Proteins of micronuclei isolated from cultured human cells

Micronuclei are small nucleus-like bodies that enclose chromosomes or chromosome fragments left behind after faulty cell division. Their nuclear envelope is fragile and often collapses, exposing DNA to the cytosolic DNA sensor cGAS and to TREX1, an ER-anchored 3' exonuclease that degrades such DNA. Here micronuclei were purified from a cultured human cell line, and their proteins were separated by gel electrophoresis, digested in-gel and measured by label-free mass spectrometry.

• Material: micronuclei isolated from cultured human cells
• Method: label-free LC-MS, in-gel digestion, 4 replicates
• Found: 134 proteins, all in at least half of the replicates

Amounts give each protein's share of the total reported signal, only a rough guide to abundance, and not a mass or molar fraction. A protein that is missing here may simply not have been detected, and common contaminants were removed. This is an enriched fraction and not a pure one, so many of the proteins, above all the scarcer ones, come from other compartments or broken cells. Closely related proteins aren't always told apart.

• Actin, cytoplasmic 2 (ACTG1/ACTB): 12%, known location: cytoplasm and cytoskeleton
• Histone H2B type 2-E (H2BC21/H2BC3/H2BC17/…): 12%, known location: nucleus and chromosome
• Vimentin (VIM): 11%, known location: cytoplasm and cytoskeleton
• Histone H4 (H4C1): 10%, known location: nucleus and chromosome
• Histone H2A type 2-C (H2AC20/H2AC18/H2AC14/…): 6.8%, known location: nucleus and chromosome
• Histone H1.2 (H1-2): 4.6%, known location: nucleus and chromosome
• Heat shock 70 kDa protein 1B (HSPA1B/HSPA1A): 3.4%, known location: cytoplasm and cytoskeleton
• Histone H3.3 (H3-3A): 2.3%, known location: nucleus and chromosome
• DNA topoisomerase 2-alpha (TOP2A): 1.7%, known location: cytoplasm and nucleus
• Three-prime repair exonuclease 1 (TREX1): 1.7%, known location: nucleus and cytoplasm
• Myosin-10 (MYH10): 1.6%, known location: cell projection and lamellipodium
• Core histone macro-H2A.1 (MACROH2A1): 1.5%, known location: nucleus and chromosome
• Cyclic GMP-AMP synthase (CGAS): 1.4%, known location: nucleus and chromosome
• Putative elongation factor 1-alpha-like 3 (EEF1A1P5/EEF1A1/EEF1A2): 1.4%, known location: cytoplasm
• Tubulin alpha-1B chain (TUBA1B/TUBA4A): 1.3%, known location: cytoplasm and cytoskeleton
• Lamin-B1 (LMNB1): 1.2%, known location: nucleus
• MICOS complex subunit MIC60 (IMMT): 1.1%, known location: mitochondrion
• Mediator of DNA damage checkpoint protein 1 (MDC1): 0.98%, known location: nucleus and chromosome
• Tubulin beta chain (TUBB/TUBB2B/TUBB2A/…): 0.97%, known location: cytoplasm and cytoskeleton
• Histone H2B type 1-L (H2BC13/H2BC14/H2BC15/…): 0.95%, known location: nucleus and chromosome
• Heterogeneous nuclear ribonucleoprotein M (HNRNPM): 0.92%, known location: nucleus and nucleolus
• Ubiquitin-ribosomal protein eS31 fusion protein (RPS27A/UBA52/UBB/…): 0.83%, known location: cytoplasm and nucleus
• E3 SUMO-protein ligase RanBP2 (RANBP2): 0.8%, known location: nucleus and nuclear pore complex
• Myosin-9 (MYH9): 0.71%, known location: cytoplasm and cytoskeleton
• Matrin-3 (MATR3): 0.69%, known location: nucleus
• Lamina-associated polypeptide 2, isoform alpha (TMPO): 0.63%, known location: nucleus and chromosome
• ATP-dependent RNA helicase A (DHX9): 0.63%, known location: nucleus and nucleoplasm
• Heat shock protein HSP 90-beta (HSP90AB1): 0.6%, known location: cytoplasm and melanosome
• Non-selective voltage-gated ion channel VDAC2 (VDAC2): 0.6%, known location: mitochondrion and membrane
• Heat shock cognate 71 kDa protein (HSPA8): 0.54%, known location: cytoplasm and melanosome
• Desmoplakin (DSP): 0.51%, known location: cell junction and desmosome
• Plectin (PLEC): 0.5%, known location: cytoplasm and cytoskeleton
• Clathrin heavy chain 1 (CLTC): 0.5%, known location: cytoplasmic vesicle membrane and membrane
• Nuclear pore complex protein Nup205 (NUP205): 0.45%, known location: nucleus and nuclear pore complex
• Histone H2A.V (H2AZ2/H2AZ1): 0.44%, known location: nucleus and chromosome
• Nuclear pore membrane glycoprotein 210 (NUP210): 0.42%, known location: nucleus and nuclear pore complex
• Importin subunit beta-1 (KPNB1): 0.42%, known location: cytoplasm and nucleus
• Heterogeneous nuclear ribonucleoprotein U (HNRNPU): 0.4%, known location: nucleus and chromosome
• Inosine-5'-monophosphate dehydrogenase 2 (IMPDH2): 0.38%, known location: cytoplasm and nucleus
• Prelamin-A/C (LMNA): 0.37%, known location: nucleus and nucleoplasm
• Lamin-B2 (LMNB2): 0.37%, known location: nucleus
• Emerin (EMD): 0.36%, known location: nucleus
• Cellular tumor antigen p53 (TP53): 0.33%, known location: cytoplasm and nucleus
• ADP/ATP translocase 3 (SLC25A6/SLC25A4): 0.31%, known location: mitochondrion and membrane
• Poly [ADP-ribose] polymerase 1 (PARP1): 0.29%, known location: chromosome and nucleus
• DNA-dependent protein kinase catalytic subunit (PRKDC): 0.28%, known location: nucleus and nucleolus
• Unconventional myosin-VI (MYO6): 0.28%, known location: Golgi and nucleus
• Nuclear pore complex protein Nup93 (NUP93): 0.24%, known location: nucleus and nuclear pore complex
• Keratin, type II cytoskeletal 8 (KRT8): 0.23%, known location: cytoplasm and nucleus
• DNA topoisomerase 1 (TOP1): 0.23%, known location: nucleus and nucleolus
• Nuclear pore complex protein Nup155 (NUP155): 0.22%, known location: nucleus and nuclear pore complex
• Stress-70 protein, mitochondrial (HSPA9): 0.21%, known location: mitochondrion and nucleus
• ATP-dependent RNA helicase DHX30 (DHX30): 0.21%, known location: cytoplasm and mitochondrion
• Keratin, type I cytoskeletal 18 (KRT18): 0.2%, known location: nucleus and cytoplasm
• ADP/ATP translocase 2 (SLC25A5): 0.2%, known location: mitochondrion and membrane
• Nucleolar RNA helicase 2 (DDX21): 0.2%, known location: nucleus and nucleolus
• Nucleophosmin (NPM1): 0.2%, known location: nucleus and nucleolus
• Far upstream element-binding protein 2 (KHSRP): 0.19%, known location: nucleus and cytoplasm
• Importin subunit alpha-1 (KPNA2): 0.19%, known location: cytoplasm and nucleus
• Nuclear pore complex protein Nup98-Nup96 (NUP98): 0.19%, known location: nucleus and nuclear pore complex
• ATP-dependent RNA helicase DDX3X (DDX3X/DDX3Y): 0.18%, known location: cell membrane and nucleus
• SWI/SNF-related matrix-associated actin-dependent regulator of chromatin subfamily A member 5 (SMARCA5): 0.18%, known location: nucleus and chromosome
• Junction plakoglobin (JUP): 0.18%, known location: cell junction and adherens junction
• Insulin receptor substrate 4 (IRS4): 0.16%, known location: cell membrane
• RNA-binding protein 14 (RBM14): 0.16%, known location: nucleus and nucleolus
• X-ray repair cross-complementing protein 6 (XRCC6): 0.15%, known location: nucleus and chromosome
• Ran GTPase-activating protein 1 (RANGAP1): 0.15%, known location: cytoplasm and nucleus
• Nuclear pore complex protein Nup160 (NUP160): 0.15%, known location: nucleus and nuclear pore complex
• Probable ATP-dependent RNA helicase DDX17 (DDX17): 0.15%, known location: nucleus and nucleolus
• ATPase family AAA domain-containing protein 3A (ATAD3A/ATAD3B): 0.14%, known location: mitochondrion
• rRNA 2'-O-methyltransferase fibrillarin (FBL): 0.14%, known location: nucleus and nucleolus
• Nuclear pore complex protein Nup133 (NUP133): 0.14%, known location: nucleus and nuclear pore complex
• Tight junction protein 1 (TJP1): 0.13%, known location: cell membrane and cell junction
• Nuclear pore complex protein Nup214 (NUP214): 0.13%, known location: nucleus and nuclear pore complex
• Spectrin alpha chain, non-erythrocytic 1 (SPTAN1): 0.13%, known location: cytoplasm and cytoskeleton
• Non-selective voltage-gated ion channel VDAC1 (VDAC1): 0.13%, known location: mitochondrion and cell membrane
• DNA topoisomerase 2-beta (TOP2B): 0.12%, known location: nucleus and nucleolus
• Nucleolar protein 56 (NOP56): 0.12%, known location: nucleus and nucleolus
• Bcl-2-associated transcription factor 1 (BCLAF1): 0.12%, known location: cytoplasm and nucleus
• LEM domain-containing protein 2 (LEMD2): 0.12%, known location: nucleus and cytoplasm
• Polyadenylate-binding protein 1 (PABPC1/PABPC3): 0.12%, known location: cytoplasm and stress granule
• Eukaryotic initiation factor 4A-III (EIF4A3): 0.11%, known location: nucleus and cytoplasm
• 116 kDa U5 small nuclear ribonucleoprotein component (EFTUD2): 0.11%, known location: nucleus
• FACT complex subunit SPT16 (SUPT16H): 0.1%, known location: nucleus and chromosome
• Nuclear mitotic apparatus protein 1 (NUMA1): 0.1%, known location: nucleus and nucleoplasm
• Spectrin beta chain, non-erythrocytic 1 (SPTBN1): 0.098%, known location: cytoplasm and cytoskeleton
• 60 kDa heat shock protein, mitochondrial (HSPD1): 0.092%, known location: mitochondrion
• Heterogeneous nuclear ribonucleoproteins C1/C2 (HNRNPC): 0.092%, known location: nucleus
• Nuclear pore complex protein Nup107 (NUP107): 0.09%, known location: nucleus and nuclear pore complex
• Endoplasmic reticulum chaperone BiP (HSPA5): 0.089%, known location: endoplasmic reticulum and melanosome
• Elongation factor Tu, mitochondrial (TUFM): 0.088%, known location: mitochondrion
• Prohibitin-2 (PHB2): 0.083%, known location: mitochondrion and cytoplasm
• Unconventional myosin-Ib (MYO1B): 0.081%
• Eukaryotic initiation factor 4A-I (EIF4A1/EIF4A2): 0.081%, known location: cytoplasm and perinuclear region
• Proline-, glutamic acid- and leucine-rich protein 1 (PELP1): 0.079%, known location: nucleus and nucleolus
• Neurofilament medium polypeptide (NEFM): 0.074%, known location: cytoplasm and cytoskeleton
• Tubulin beta-4B chain (TUBB4B/TUBB4A): 0.068%, known location: cytoplasm and cytoskeleton
• Large ribosomal subunit protein uL10 (RPLP0/RPLP0P6): 0.065%, known location: nucleus and cytoplasm
• Ribonucleoprotein PTB-binding 1 (RAVER1): 0.064%, known location: nucleus and cytoplasm
• LIM domain and actin-binding protein 1 (LIMA1): 0.062%, known location: cytoplasm and cell junction
• CAS1_BOVIN: 0.06%
• X-ray repair cross-complementing protein 5 (XRCC5): 0.059%, known location: nucleus and nucleolus
• Proliferation marker protein Ki-67 (MKI67): 0.059%, known location: chromosome and nucleus
• ATP-dependent RNA helicase DHX15 (DHX15): 0.057%, known location: nucleus and nucleolus
• Thyroid hormone receptor-associated protein 3 (THRAP3): 0.056%, known location: nucleus and nucleoplasm
• RPA-related protein RADX (RADX): 0.055%, known location: chromosome
• Nuclear pore complex protein Nup153 (NUP153): 0.054%, known location: nucleus and nuclear pore complex
• Catenin delta-1 (CTNND1): 0.053%, known location: cell junction and adherens junction
• Cytoskeleton-associated protein 4 (CKAP4): 0.051%, known location: endoplasmic reticulum and cell membrane
• Heterogeneous nuclear ribonucleoprotein H (HNRNPH1/HNRNPH2): 0.051%, known location: nucleus and nucleoplasm
• Unconventional myosin-Ic (MYO1C): 0.048%, known location: cytoplasm and nucleus
• Actin-related protein 3 (ACTR3): 0.048%, known location: cytoplasm and cytoskeleton
• Treacle protein (TCOF1): 0.048%, known location: nucleus and nucleolus
• Nucleoprotein TPR (TPR): 0.047%, known location: nucleus and nuclear pore complex
• Leucine-rich repeat-containing protein 59 (LRRC59): 0.045%, known location: microsome membrane and endoplasmic reticulum
• Unconventional myosin-Id (MYO1D): 0.045%, known location: cytoplasm and perikaryon
• CAS2_BOVIN: 0.04%
• Replication protein A 70 kDa DNA-binding subunit (RPA1): 0.04%, known location: nucleus and pml body
• Pinin (PNN): 0.038%, known location: nucleus and cell junction
• Acylglycerol kinase, mitochondrial (AGK): 0.037%, known location: mitochondrion
• DNA damage-binding protein 1 (DDB1): 0.036%, known location: cytoplasm and nucleus
• Prohibitin 1 (PHB1): 0.035%, known location: mitochondrion and nucleus
• Tyrosine-protein kinase BAZ1B (BAZ1B): 0.033%, known location: nucleus
• Nucleolin (NCL): 0.033%, known location: nucleus and nucleolus
• Heat shock protein HSP 90-alpha (HSP90AA1): 0.033%, known location: nucleus and cytoplasm
• Protein SON (SON): 0.03%, known location: nucleus
• H/ACA ribonucleoprotein complex subunit DKC1 (DKC1): 0.03%, known location: nucleus and nucleolus
• Myb-binding protein 1A (MYBBP1A): 0.029%, known location: cytoplasm and nucleus
• Enhancer of mRNA-decapping protein 4 (EDC4): 0.029%, known location: cytoplasm and p-body
• Testis-expressed protein 10 (TEX10): 0.027%, known location: nucleus and nucleoplasm
• 28S rRNA (cytosine(4447)-C(5))-methyltransferase (NOP2): 0.026%, known location: nucleus and nucleolus
• Large ribosomal subunit protein eL6 (RPL6): 0.025%, known location: cytoplasm and cytosol
• Ribosome-binding protein 1 (RRBP1): 0.022%, known location: endoplasmic reticulum
• Myosin phosphatase Rho-interacting protein (MPRIP): 0.02%, known location: cytoplasm and cytoskeleton

Core and variant histones share the top of the list with actin and vimentin. Nuclear envelope components (lamins B1, B2 and A/C, emerin, LAP2) and several nuclear pore proteins are also present, as expected for a chromatin body wrapped in envelope. TREX1 and cGAS rank among the most abundant proteins, as does the DNA damage mediator MDC1, consistent with DNA processing and damage signalling at micronuclei. Vimentin, actin and non-muscle myosins probably co-purify with the isolated bodies.